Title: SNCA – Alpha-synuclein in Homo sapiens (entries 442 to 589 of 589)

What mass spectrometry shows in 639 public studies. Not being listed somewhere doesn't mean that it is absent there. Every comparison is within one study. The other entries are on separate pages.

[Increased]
human neocortex-derived neuroepithelial stem cell cultures; 120 days of differentiation vs undifferentiated stem cells: 4.1-fold (n=2)
embryoid bodies differentiated from human hi12 iPSCs vs human hi12 induced pluripotent stem cells; embryoid bodies vs iPSCs: 2.6-fold (n=3)
embryoid bodies differentiated from human H9 embryonic stem cells vs human H9 embryonic stem cells; embryoid body differentiation vs undifferentiated stem cells: 2.6-fold (n=3)
FACS-sorted erythroid cells from in vitro differentiation of human CD34+ hematopoietic stem and progenitor cells; late basophilic stage vs proerythroblast/early basophilic stage: 2.4-fold (n=4)
FACS-sorted erythroid cells from in vitro differentiation of human CD34+ hematopoietic stem and progenitor cells; polychromatophilic stage vs late basophilic stage: 4.3-fold (n=4)
FACS-sorted erythroid cells from in vitro differentiation of human CD34+ hematopoietic stem and progenitor cells; orthochromatic stage vs polychromatophilic stage: 3.3-fold (n=4)
left ventricular myocardium of adult women; non-peripartum cardiomyopathy vs healthy donors: 1.8-fold (n=4)
human HEK293 cells; MRPS31 knockout vs wild type: 1.6-fold (n=4)
human HEK-293 cells with a doxycycline-inducible GFP-TDP-43 wild type transgene; doxycycline induction of GFP-TDP-43 wild type vs uninduced: 1.6-fold (n=4)
CD34-positive hematopoietic stem cells from mobilized peripheral blood of healthy donors, expanded in vitro; 14 days on 2D polystyrene vs day 0: 1.6-fold (n=4)
CD34-positive hematopoietic stem cells from mobilized peripheral blood of healthy donors, expanded in vitro; 14 days on 3D PDMS scaffolds vs day 0: 1.7-fold (n=4)
human IMR90 lung fibroblasts; replicative senescent vs proliferative cells: 3.1-fold (n=4)
induced hepatocytes differentiated from human iPSCs in culture vs human induced pluripotent stem cells; induced hepatocytes vs iPSCs, both control: quantified only in iHep control (n=5)
human hiPSC-derived Ngn2-induced neurons vs human hiPSCs; Ngn2-induced neurons (18 days) vs hiPSCs: 26-fold (n=2)
H9 human embryonic stem cells differentiating into induced neurons by NGN2 induction; day 1 vs day 0 of neuronal differentiation: 1.4-fold (n=2)
H9 human embryonic stem cells differentiating into induced neurons by NGN2 induction; day 2 vs day 0 of neuronal differentiation: 1.8-fold (n=2)
H9 human embryonic stem cells differentiating into induced neurons by NGN2 induction; day 4 vs day 0 of neuronal differentiation: 1.9-fold (n=2)
H9 human embryonic stem cells differentiating into induced neurons by NGN2 induction; day 6 vs day 0 of neuronal differentiation: 1.4-fold (n=2); this study has 3 more such comparisons
human iPSC-derived cells carrying doxycycline-inducible NGN2, cultured feeder-free; day 7 of neuronal induction vs undifferentiated iPSCs: 42-fold (n=3)
human iPSC-derived cells carrying doxycycline-inducible NGN2, cultured feeder-free; day 14 of neuronal induction vs undifferentiated iPSCs: 110-fold (n=3)
infrarenal abdominal aorta tissue from human adults; aneurysm tissue without thrombus vs control aorta: 1.6-fold (n=5)
human iPSC-derived cortical neurons; Parkinson's disease-derived alpha-synuclein fibrils (24 h) vs PBS control: 5-fold (n=8)
human iPSC-derived cortical neurons; dementia with Lewy bodies-derived alpha-synuclein fibrils (24 h) vs PBS control: 12-fold (n=9)
human iPSC-derived cortical neurons; multiple system atrophy-derived alpha-synuclein fibrils (24 h) vs PBS control: 4.5-fold (n=9)
human iPSC-derived endothelial cells vs human induced pluripotent stem cells; iPSC-derived endothelial cells (day 21) vs undifferentiated iPSCs: 7.7-fold (n=3)
human induced pluripotent stem cells differentiated into keratinocytes in culture; day 17 of differentiation vs day 0: 3.6-fold (n=5)
human induced pluripotent stem cells differentiated into keratinocytes in culture; passage 0 vs day 17 of differentiation: 2.2-fold (n=5)
human KOLF2.1J iPSCs differentiated into neurons in culture; day 7 of neuronal differentiation vs undifferentiated iPSCs: 2.3-fold (n=5)
human KOLF2.1J iPSCs differentiated into neurons in culture; day 10 of neuronal differentiation vs undifferentiated iPSCs: 2.9-fold (n=5)
human KOLF2.1J iPSCs differentiated into neurons in culture; day 14 of neuronal differentiation vs undifferentiated iPSCs: 3.9-fold (n=5)
human KOLF2.1J iPSCs differentiated into neurons in culture; day 21 of neuronal differentiation vs undifferentiated iPSCs: 8.6-fold (n=5)
human KOLF2.1J iPSCs differentiated into neurons in culture; day 28 of neuronal differentiation vs undifferentiated iPSCs: 11-fold (n=5)
human NGN3-inducible iPSC-derived neurons (NGN3m line) differentiated in culture; day 5 vs day 0 of doxycycline-induced NGN3 differentiation: 1.5-fold (n=3)
human K562 cells with SNORD91A gene inactivated; PMA vs untreated, in SNORD91A-inactivated cells: quantified only in SNORD91A KO PMA (n=4)
human K562 chronic myeloid leukemia cells and their imatinib-resistant derivative ImR; imatinib-resistant ImR vs parental K562, both drug-free: 7.5-fold (n=4)
left ventricular myocardial tissue of human adults; aortic valve stenosis vs mitral valve regurgitation: 2-fold (n=17)
human LUHMES cells differentiated towards neurons in culture; day 15 of differentiation vs day 0, wild type: 5.6-fold (n=3)
FACS-sorted green-labelled human M1B26 cells (transformed MCF10A derivative) vs FACS-sorted red-labelled human MCF10A breast epithelial cells; transformed M1B26 cells vs MCF10A cells: 1.6-fold (n=5)
monocyte-derived myeloid cells from healthy human blood donors vs monocytes from healthy human blood donors; M1 macrophages vs monocytes: 3.2-fold (n=3)
human MP41 uveal melanoma cells expressing Cas9 with a doxycycline-inducible CDS2 sgRNA; doxycycline-induced CDS2 knockout vs DMSO vehicle: 1.4-fold (n=3)
iPSC-derived neural stem cells from human donors; 3D neurosphere culture vs 2D monolayer culture: 1.4-fold (n=5)
human PANC-1 pancreatic cancer cells; RMC-7977 (168 h) vs DMSO: 2.8-fold (n=3)
pancreatic cells differentiated in vitro from human embryonic stem cell line HUES8; day 59 duct-like organoids vs day 13 pancreatic progenitors: 1.8-fold (n=3)
human ReNcell neural stem cells differentiated into neurons; day 8 vs day 0 of neuronal induction, 2D culture: 1.4-fold (n=2)
right ventricular myocardium of human hearts; HFrEF with right ventricular dysfunction vs non-failing donor hearts: 1.8-fold (n=10)
human SH-SY5Y neuroblastoma cells; FT671 vs DMSO, undifferentiated: 3.2-fold (n=3)
human SH-SY5Y neuroblastoma cells; retinoic acid in 10% FBS for 6 days vs undifferentiated: 1.5-fold (n=3)
human SH-SY5Y neuroblastoma cells; retinoic acid then retinoic acid plus TPA in 10% FBS for 6 days vs undifferentiated: 1.6-fold (n=3)
human SH-SY5Y neuroblastoma cells; retinoic acid in 3% FBS for 6 days vs undifferentiated: 1.6-fold (n=3)
human SH-SY5Y neuroblastoma cells; retinoic acid then retinoic acid plus TPA in 3% FBS for 6 days vs undifferentiated: 2.3-fold (n=3)
human SH-SY5Y neuroblastoma cells; differentiation for 10 days vs undifferentiated, wild type: 2-fold (n=3)
full-thickness skin biopsies from leg wounds of healthy older adults; 2 days after wounding vs 1 day after wounding: 1.8-fold (n=14)
full-thickness skin biopsies from leg wounds of healthy older adults; 7 days after wounding vs 1 day after wounding: 1.7-fold (n=14)
detergent-insoluble (urea) fraction of post-mortem human spinal cord; Parkinson's disease vs non-neurological control: 8.9-fold (n=6)
intact dorsal forebrain-enriched telencephalic organoids grown from human H9 embryonic stem cells; day 60 vs day 40: 1.4-fold (n=3)
intact dorsal forebrain-enriched telencephalic organoids grown from human H9 embryonic stem cells; day 90 vs day 60: 1.4-fold (n=3)
post-mortem middle temporal lobe grey matter from human donors; early-onset Alzheimer's disease vs age-matched cognitively unimpaired younger controls: 1.8-fold (n=11)
tissue-engineered human veins; reconditioning with whole blood vs decellularized: 6.3-fold (n=15)

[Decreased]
human 22Rv1 prostate cancer cells vs human RWPE-1 benign prostate epithelial cells; 22Rv1 prostate cancer cells vs benign RWPE-1 cells, both in MEM: 5.1-fold (n=3)
human A375 melanoma cells; CR-1-31-B (10 nM, 36 h) vs DMSO: 1.7-fold (n=4)
BRAF-inhibitor-resistant human A375R melanoma cells selected with PLX4032 vs human A375 melanoma cells; BRAF-inhibitor-resistant A375R vs parental A375, both DMSO-treated: 2.4-fold (n=4)
adrenal gland tissue from children; adrenocortical tumour vs normal adrenal tissue: 2.4-fold (n=32)
surgically resected breast tissue from patients with triple-negative breast cancer; triple-negative breast tumor vs matched adjacent non-tumor tissue: 4.3-fold (n=9)
human Caco-2 cells; SARS-CoV-2 infection (24 h) vs mock: 1.4-fold (n=3)
human Calu-3 lung adenocarcinoma cells; alpha variant SARS-CoV-2 (3 days) vs not infected: 1.4-fold (n=3)
human Calu-3 lung adenocarcinoma cells; ancestral SARS-CoV-2 (7 days) vs UV-inactivated ancestral virus: 1.7-fold (n=3)
human Calu-3 lung adenocarcinoma cells; ancestral SARS-CoV-2 (7 days) vs not infected: 1.7-fold (n=3)
human Calu-3 lung adenocarcinoma cells; alpha variant SARS-CoV-2 (7 days) vs not infected: 2-fold (n=3)
brain microvessels isolated from post-mortem human cortex; development group (neonates and infants) vs children and adults: 4.6-fold (n=10)
colorectal adenocarcinoma tissue of colorectal cancer patients vs colonic mucosa of colorectal cancer patients; colorectal adenocarcinoma vs matched benign colonic mucosa: 1.8-fold (n=15)
embryoid bodies differentiated from human HS980 embryonic stem cells vs human HS980 embryonic stem cells; embryoid body differentiation vs undifferentiated stem cells: 2.6-fold (n=3)
human EW-7 Ewing sarcoma cells with doxycycline-inducible EWSR1-FLI1 shRNA; doxycycline-induced EWSR1-FLI1 knockdown vs untreated: 1.7-fold (n=3)
human gingival fibroblasts cultured in vitro; HSV-1 infection 72 h vs 0 h: 1.5-fold (n=3)
human HEK293T cells; MG132 vs DMSO in complete medium: 2.1-fold (n=4)
human HEK293T cells; MG132 vs DMSO in cysteine-free medium: 2-fold (n=4)
NP-40-soluble fraction of human IMR90 lung fibroblasts; replicative senescent vs proliferative: quantified only in Proliferative (n=4)
NP-40-soluble fraction of human IMR90 lung fibroblasts; replicative senescent vs proliferative, both ATP-supplemented: 2.5-fold (n=4)
day-12 induced neurons derived from human H9 embryonic stem cells; FAM134A/B/C, TEX264 and CCPG1 quintuple knockout vs wild type: 1.4-fold (n=3)
small extracellular vesicles from the supernatant of human iPSC-derived astrocytes; TNFα and IL-1β stimulation (14 days) vs unstimulated: 2.8-fold (n=5)
macrophages differentiated from human induced pluripotent stem cells; IL-4 (48 h) vs untreated: 1.8-fold (n=3)
human iPSC-derived (KOLF2.1J) neurons differentiated for 21 days; H1N1 (MOI 5, 5 days) vs mock infection: 1.7-fold (n=3)
human iPSC-derived (KOLF2.1J) neurons differentiated for 21 days; HSV-1 (MOI 0.1, 5 days) vs mock infection: 1.6-fold (n=3)
human iPSC-derived (KOLF2.1J) neurons differentiated for 21 days; HSV-1 (MOI 1, 5 days) vs mock infection: 2.7-fold (n=3)
human Ff-I01 iPSCs differentiated into hepatocyte-like cells in 2D culture; day 7 of differentiation vs day 0 iPSCs: 2.9-fold (n=3)
human Ff-I01 iPSCs differentiated into hepatocyte-like cells in 2D culture; day 9 of differentiation vs day 0 iPSCs: 2.4-fold (n=3)
human Ff-I01 iPSCs differentiated into hepatocyte-like cells in 2D culture; day 11 of differentiation vs day 0 iPSCs: 2.4-fold (n=3)
human Ff-I01 iPSCs differentiated into hepatocyte-like cells in 2D culture; day 13 of differentiation vs day 0 iPSCs: 2-fold (n=3); this study has 2 more such comparisons
human K029A melanoma cells; chronic BRAF-inhibitor resistant vs parental, both DMSO-treated: 6-fold (n=3)
kidney organoids differentiated from human induced pluripotent stem cells; day 34 vs day 22 of differentiation: 1.8-fold (n=3)
liver tissue from patients with hepatocellular carcinoma; hepatocellular carcinoma tumor vs adjacent non-tumor tissue: 2.2-fold (n=124)
human LM3 hepatocellular carcinoma cells; MALAT1 knockdown vs negative control: 1.6-fold (n=3)
human LNCaP prostate cancer cells vs human RWPE-1 benign prostate epithelial cells; LNCaP prostate cancer cells vs benign RWPE-1 cells, both in MEM: quantified only in RWPE-1 MEM (n=3)
surgically resected lung tissue from lung adenocarcinoma patients; lung adenocarcinoma vs matched adjacent normal lung: 2-fold (n=22)
lung tissue of non-small cell lung cancer patients; lung tumor vs normal tumor-adjacent tissue: 2.6-fold (n=25)
human MDA-MB-231 triple-negative breast cancer cells; TR-57 (150 nM, 48 h) vs DMSO vehicle: 6.8-fold (n=11)
WHO grade I meningioma tumour tissue from patients; formalin-fixed paraffin-embedded vs fresh frozen preservation: 2.3-fold (n=8)
hSYN1::dTomato-positive cells FACS-sorted from telencephalic organoids grown from human H9 dual reporter stem cells; day 120 vs day 40 in hSYN1::dTomato+ neurons: 1.6-fold (n=3)
neurons differentiated from human pluripotent stem cells; fragile X syndrome vs control: 1.5-fold (n=4)
hemoglobin-depleted erythrocyte ghosts from human donor blood; blood frozen at -80 °C for 21 days vs fresh, ghosts: 5.3-fold (n=3)
human ReNcell neural stem cells differentiated into neurons; day 18 vs day 0 of neuronal induction, 3D culture: 2.2-fold (n=2)
skin biopsies of human volunteers and psoriasis patients; lesional vs normally looking skin of psoriasis patients: 2.2-fold (n=5)
human SUM159 breast cancer cells; MZ1-resistant vs parental: 3.9-fold (n=4)
human U-2 OS osteosarcoma cells; 32 °C vs 37 °C in CPSF6 knockdown cells: 1.5-fold (n=4)
human WERI-RB1 retinoblastoma cells; etoposide-resistant WERI-ETOR vs parental WERI-RB1: 2.9-fold (n=5)

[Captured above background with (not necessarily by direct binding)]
streptavidin pull-downs of biotinylated proteins from human cells expressing TurboID constructs; TurboID-KCNK3 pull-down vs YFP or empty-vector control: quantified only in TurboID-KCNK3 (n=4)
anti-GFP pull-downs from human cultured cells expressing EGFP-tagged constructs, 3 days after preformed fibril treatment; NES-tagged α-synuclein double mutant-EGFP pull-down vs NES-EGFP alone: 69-fold (n=3)
streptavidin pull-downs of biotinylated proteins from human HAP1 cells; TurboID-PARP7 pull-down vs parental cells without TurboID: quantified only in TurboID-PARP7 (n=3)
anti-FLAG pull-downs from human HCT116 colon cancer cells; FLAG-BAD pull-down vs empty vector pull-down: 6-fold (n=6)
streptavidin pull-downs of biotinylated proteins from human HEK293 cells; TurboID-CFTR WT pull-down vs non-transfected cells: quantified only in TurboID-CFTR WT (n=4)
streptavidin pull-downs of biotinylated proteins from human Flp-In T-REx HEK293 cells; TurboID-SCAPER pull-down vs untagged cells, both with combretastatin A4: 6.4-fold (n=2)
anti-GFP pull-downs from human HEK293 cells; GFP-NRBP1 pull-down vs wild-type cells (no GFP), untreated: 2.5-fold (n=5, technical repeats)
streptavidin pull-downs of biotinylated proteins from human HEK293 DPP9 knockout Flp-In T-REx cells; HA-miniTurboID-DPP9 S730A pull-down vs cells without bait, both with thapsigargin: quantified only in mTB-DPP9 S730A bait (n=2)
acyl-biotin exchange streptavidin pull-downs from human HEK293 cells; hydroxylamine-treated (S-palmitoylated protein enrichment) vs no hydroxylamine control: quantified only in hydroxylamine (n=4)
streptavidin pull-downs from human HEK293T (Flp-In T-REx 293) cells with tetracycline-induced expression of the biotin ligase BirA*, grown with biotin; PSMA4-BirA* pull-down vs BirA* alone: 3.1-fold (n=4)
streptavidin pull-downs of biotinylated proteins from human HEK-293T cells transduced with lentiviral constructs; TurboID::SQSTM1 pull-down vs TurboID alone: 3-fold (n=4)
streptavidin pull-downs of biotinylated proteins from human HEK293T cells; split TurboID tau repeat domain proximity labeling vs mock transfection: quantified only in split TurboID TauRD (n=6)
anti-FLAG pull-downs from human HKE3 colon cancer cells; FLAG-BAD pull-down vs empty vector pull-down: 11-fold (n=6)
primary high-grade serous ovarian cancer cells derived from patient ascites and cultured ex vivo; 3D spheres enriched for cancer stem cells vs adherent 2D culture: 1.9-fold (n=10)

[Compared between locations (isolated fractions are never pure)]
Homo sapiens; primary adipocytes vs stromal vascular fraction: 35-fold lower (n=7)
guanidine-HCl extracts of thoracic aortic aneurysm tissue from patients; anion exchange early peak vs protein extract: 5.8-fold higher (n=3)
guanidine-HCl extracts of thoracic aortic aneurysm tissue from patients; anion exchange late peak vs early peak: quantified only in AEX early peak (n=3)
cortical brain tissue of healthy adult humans; isolated cerebral vessels vs bulk cortical tissue: 11-fold lower (n=4)
Homo sapiens cultured cells; nucleus vs cytoplasm in mock-infected cells: 7.9-fold lower (n=4)
Homo sapiens; fibroblasts vs iPSCs: 1.9-fold lower (n=3)
Homo sapiens; foreskin fibroblasts vs H9 embryonic stem cells: 1.8-fold lower (n=3)
Homo sapiens; foreskin fibroblasts vs HS980 embryonic stem cells: 3.3-fold lower (n=3)
Homo sapiens; immortalized HCMEC/D3 cells vs primary HBMVEC: 14-fold lower (n=3)
Homo sapiens; HLE cells vs PH5CH hepatocytes: 4.6-fold higher (n=3)
Homo sapiens; HUVECs vs iPSCs: 28-fold higher (n=3)
Homo sapiens; hiPS cells vs HEK293 cells, both carrying inducible KRAB-dCas9: 3.9-fold lower (n=3)
Homo sapiens; KURAMOCHI vs OVSAHO cells: 4.9-fold higher (n=6)
Homo sapiens; KURAMOCHI vs NIHOVCAR3 cells: 11-fold higher (n=6)
Homo sapiens; KURAMOCHI vs CAOV3 cells: 3.1-fold higher (n=6)
Homo sapiens; hSYN1::dTomato+ neurons vs SOX2::EGFP+ progenitors at day 40: 3.3-fold higher (n=3)
Homo sapiens; hSYN1::dTomato+ neurons vs SOX2::EGFP+ progenitors at day 60: 4.6-fold higher (n=3)
Homo sapiens; hSYN1::dTomato+ neurons vs SOX2::EGFP+ progenitors at day 90: 2.5-fold higher (n=3)
Homo sapiens; hSYN1::dTomato+ neurons vs SOX2::EGFP+ progenitors at day 120: 3-fold higher (n=3)
Homo sapiens; PC3 vs 22RV1 cells, both vehicle controls in full medium: 5.7-fold lower (n=2)
Homo sapiens; red blood cells vs dermal interstitial fluid: 100-fold higher (n=5)
laser-microdissected formalin-fixed post-mortem human brain tissue; white matter vs cortex in control brain: 2-fold lower (n=3)

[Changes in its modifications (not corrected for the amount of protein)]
K21 acetylation (P37840): human HAP1 cells; HDAC3 knockout with catalytically inactive HDAC3 vs wild type: 1.5-fold lower (n=3)
K32 acetylation (P37840): human HAP1 cells; HDAC3 knockout with catalytically inactive HDAC3 vs wild type: 1.4-fold lower (n=3)
K58 acetylation (P37840): human HAP1 cells; HDAC3 knockout with catalytically inactive HDAC3 vs wild type: 1.5-fold lower (n=3)
K96 acetylation (P37840): human HAP1 cells; MS-275 (3 µM, 24 h) vs untreated: 1.4-fold higher (n=3)
K96 acetylation (P37840): human HAP1 cells; catalytically inactive HDAC2 transgene vs wild type: 1.8-fold higher (n=3)
K96 acetylation (P37840): human HAP1 cells; HDAC2 knockout with catalytically inactive HDAC2 vs wild type: 1.7-fold higher (n=3)
T81 phosphorylation (P37840): human ML-1 cells; 10% serum (10 min) vs untreated: 4.4-fold lower (n=4)
Y39 phosphorylation (P37840): washed blood platelets from healthy adult volunteers; CRP-XL (10 µg/ml, 5 min) vs resting: 1.6-fold higher (n=5)